Title: Macaca mulatta SEZ6L2, Seizure 6-like protein 2 isoform 2 [A0A1D5QGI4]

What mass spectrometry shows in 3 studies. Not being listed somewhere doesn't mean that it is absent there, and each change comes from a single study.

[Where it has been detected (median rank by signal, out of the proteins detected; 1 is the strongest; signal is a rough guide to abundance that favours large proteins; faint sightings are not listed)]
- cerebrospinal fluid | no. 300 of 750 (1 study)
- seminal plasma | no. 1100 of 1600 (1 study)
- hippocampus | no. 2900 of 5800 (1 study)